## Daphnia magna APZ42_014695 (60S ribosomal protein L7a)

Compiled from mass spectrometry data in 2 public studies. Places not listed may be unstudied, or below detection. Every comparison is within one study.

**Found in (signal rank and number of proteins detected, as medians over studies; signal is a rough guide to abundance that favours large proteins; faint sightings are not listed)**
* gut; #85 of 5000 (1 study)
* whole organism; #74 of 2300 (1 study)
* whole body; #100 of 4400 (1 study)